Title: Labeo rohita Myosin regulatory light polypeptide 9 (ROHU_015016) [A0A498NQV2]

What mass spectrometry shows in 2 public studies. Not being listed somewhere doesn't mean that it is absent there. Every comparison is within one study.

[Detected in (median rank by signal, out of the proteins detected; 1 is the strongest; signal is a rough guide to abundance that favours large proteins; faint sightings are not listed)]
- kidney (Labeo rohita with Edwardsiella tarda) [#250 of 660 (1 study)]
- kidney [#300 of 820 (1 study)]
- intestine [#510 of 2000 (1 study)]